== atpA ATP synthase subunit alpha, chloroplastic, Arabidopsis thaliana [P56757] ==

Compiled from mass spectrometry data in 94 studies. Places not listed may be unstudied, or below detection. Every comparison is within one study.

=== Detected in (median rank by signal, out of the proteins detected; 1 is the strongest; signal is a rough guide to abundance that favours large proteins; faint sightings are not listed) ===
• leaf epidermis; no. 7 of 3700 (1 study)
• leaf epidermis (Arabidopsis thaliana with Fusarium graminearum); no. 7 of 3600 (1 study)
• seedling (Arabidopsis thaliana with Actinacidiphila cocklensis); no. 7 of 2400 (1 study)
• seedling (Arabidopsis thaliana with Actinacidiphila bryophytorum); no. 7 of 2400 (1 study)
• shoot; no. 10 of 4100 (6 studies, 5 to 110)
• seedling; no. 12 of 3800 (19 studies, middle half 8 to 36)
• leaf trichomes; no. 6 of 940 (1 study)
• rosette; no. 10 of 2500 (5 studies, 6 to 280)
• leaf; no. 16 of 2100 (17 studies, middle half 8 to 29)
• root; no. 25 of 4700 (6 studies, 9 to 59)
• whole plant; no. 25 of 4600 (5 studies, 10 to 580)
• cultured cells; no. 22 of 3500 (3 studies, 16 to 200)
• cell suspension culture; no. 27 of 4800 (1 study)
• seed; no. 200 of 1400 (3 studies, 170 to 210)
• mature pollen; no. 330 of 3700 (1 study)
• embryo; no. 240 of 1900 (1 study)
• dry seed; no. 500 of 2800 (1 study)
• phyllosphere (Methylobacterium extorquens with Arabidopsis thaliana); no. 680 of 2200 (1 study)

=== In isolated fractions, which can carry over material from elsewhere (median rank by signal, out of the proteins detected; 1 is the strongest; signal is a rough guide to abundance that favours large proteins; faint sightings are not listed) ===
• leaf, thylakoid BN-PAGE band 3; no. 1 of 380 (1 study)
• root, plasma membrane; no. 6 of 4800 (1 study)
• leaf, soluble fraction; no. 4 of 2000 (2 studies, 3 to 5)
• thylakoid, stroma lamellae; no. 2 of 410 (1 study)
• pollen, mitochondria; no. 3 of 880 (1 study)
• leaf, chloroplasts; no. 4 of 1400 (1 study)
• leaf, thylakoid membranes; no. 4 of 1100 (3 studies, 2 to 55)
• chloroplasts; no. 6 of 2000 (2 studies, 1 to 10)
• leaf, thylakoid BN-PAGE band 1; no. 6 of 460 (1 study)
• leaf, thylakoid BN-PAGE band 2; no. 7 of 440 (1 study)
• leaf, membranes; no. 16 of 2000 (2 studies, 10 to 21)
• shoot, thylakoids; no. 27 of 2600 (1 study)
• leaf, cell wall; no. 29 of 2300 (1 study)
• hypocotyl, membranes; no. 19 of 910 (1 study)
• leaf nuclei, nuclear extract; no. 26 of 1600 (1 study)
• inflorescence, nuclei-enriched extract; no. 40 of 3200 (1 study)
• thylakoid, grana; no. 12 of 240 (1 study)
• seed, polysomes; no. 64 of 5300 (1 study)
• leaf, plasmodesmata; no. 11 of 150 (1 study)
• hypocotyl, cytosol; no. 93 of 2900 (1 study)
• leaf, Golgi apparatus; no. 51 of 730 (1 study)
• leaf, ammonium sulfate fraction; no. 84 of 1300 (1 study)
• cotyledon, soluble fraction; no. 100 of 1800 (1 study)
• leaf, endogenous peptides; no. 39 of 180 (1 study)
• seed, monosomes; no. 310 of 6300 (1 study)
• cell suspension culture, soluble fraction; no. 370 of 6000 (1 study)
• cultured cells, clathrin-coated vesicles; no. 660 of 3400 (1 study)
• leaf apoplast, apoplastic fluid (Arabidopsis thaliana with Albugo laibachii); no. 600 of 2000 (1 study)

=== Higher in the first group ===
• YFP-AFP2 overexpression vs Col-0 wild type, in dry seeds of Arabidopsis thaliana: 1.9x (n=3)
• YFP-AFP2 overexpression vs dwa1 dwa2 double mutant, both in dwa1 dwa2 background, in dry seeds of Arabidopsis thaliana: 3.2x (n=3)
• cold acclimation vs non-acclimated, in apoplastic cell wall-associated proteins extracted with CaCl2 from rosettes of Arabidopsis thaliana accession Col-0: 1.8x (n=4)
• 12 h white light vs 0 h (etiolated), in whole seedlings of Arabidopsis thaliana Col-0 grown 3 days in the dark: 2x (n=3)
• 24 h white light vs 0 h (etiolated), in whole seedlings of Arabidopsis thaliana Col-0 grown 3 days in the dark: 7.3x (n=3)
• 48 h white light vs 0 h (etiolated), in whole seedlings of Arabidopsis thaliana Col-0 grown 3 days in the dark: 20x (n=3)
• 72 h white light vs 0 h (etiolated), in whole seedlings of Arabidopsis thaliana Col-0 grown 3 days in the dark: 29x (n=3)
• 96 h white light vs 0 h (etiolated), in whole seedlings of Arabidopsis thaliana Col-0 grown 3 days in the dark: 33x (n=3)

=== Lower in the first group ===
• combined high light and chilling stress (72 h) vs control conditions, in Col-0, in rosette leaves of Arabidopsis thaliana Col-0 plants: 2x (n=3)
• simultaneous copper and iron deficiency vs control, in rosette leaves of hydroponically grown Arabidopsis thaliana Col-0 plants: 1.6x (n=4)
• top1top2 double knockout vs wild type Col-0, in endogenous peptides extracted from leaves of 6-week-old Arabidopsis thaliana plants: 1.8x (n=3)
• gun1-101 clpc1 double mutant (20 days) vs wild type (11 days), in seedlings of Arabidopsis thaliana Col-0: 3.2x (n=3)
• bpg2-2 mutant vs wild type, in 3-day-old Arabidopsis thaliana seedlings: 3.1x (n=3)
• bpg2 mutant with heterozygous uS10c deletion vs wild type, in 3-day-old Arabidopsis thaliana seedlings: 7.1x (n=3)
• 150 mM NaCl for 2 days vs untreated, in Col-0, in seedlings of Arabidopsis thaliana Col-0: 1.7x (n=3)
• lincomycin vs untreated, in Col-0, in 6-day-old Arabidopsis thaliana Col-0 seedlings: 290x (n=3)
• lincomycin vs untreated, in gun1-102 mutant, in 6-day-old Arabidopsis thaliana gun1-102 mutant seedlings: 380x (n=3)
• proUBQ10::sfGFP-MfnG (OMY-producing) vs wild type, in shoots of 14-day-old Arabidopsis thaliana seedlings grown on MS Gelzan plates: 1.5x (n=3)
• nitrogen starvation vs control with nitrogen, in Arabidopsis thaliana Col-0 plants: 1.7x (n=4)
• nitrogen starvation vs control with nitrogen, in atg5 knockout, in Arabidopsis thaliana plants: 4.3x (n=4)
• nitrogen starvation vs control with nitrogen, in atg7 knockout, in Arabidopsis thaliana plants: 3.9x (n=4)
• nitrogen starvation vs control with nitrogen, in atg8 nine-gene mutant, in Arabidopsis thaliana plants: 3.4x (n=4)

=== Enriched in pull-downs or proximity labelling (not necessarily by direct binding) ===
• IMTACT affinity-purified vs crude mitochondrial fraction, flower buds, in mitochondria from flower buds of Arabidopsis thaliana expressing the IMTACT construct: 1.7x (n=4)
• SAG101-YFP pull-down vs YFP alone, in GFP-trap pull-downs from rosette leaves of Arabidopsis thaliana 6 h after Pf0-1 avrRps4 infiltration: 3.1x (n=4)
• TPLATE-SWM-GFP pull-down vs Col-0 control, in anti-GFP pull-downs from 4-day-old Arabidopsis thaliana seedlings: 7.1x (n=3)
• SWP73A-YFP pull-down vs YFP-only control, in anti-GFP pull-downs from three-week-old Arabidopsis thaliana plants: 2.4x (n=6)
• SWP73B-YFP pull-down vs YFP-only control, in anti-GFP pull-downs from three-week-old Arabidopsis thaliana plants: 2.3x (n=6)
• ERC1-TurboID pull-down vs TurboID alone, in streptavidin pull-downs of biotinylated proteins from Arabidopsis thaliana seedlings expressing TurboID: 2.4x (n=3)
• 5PCP-InsP5 bead pull-down vs control beads, in shoots of 3-week-old Arabidopsis thaliana seedlings: 2.4x (n=2)